## Homo sapiens P antigen family member 2 (PAGE2)

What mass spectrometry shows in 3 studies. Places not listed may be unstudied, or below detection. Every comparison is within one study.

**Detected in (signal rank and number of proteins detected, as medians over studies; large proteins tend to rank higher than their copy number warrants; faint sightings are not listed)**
- trophoblast stem cells — #2200 of 4400 (1 study)
- iPSC-derived cardiomyocytes — #3900 of 6000 (1 study)

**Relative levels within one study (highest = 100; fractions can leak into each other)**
- U2OS cells 100, RPE1 cells 2, HEK293T cells 1, HCT116 cells 1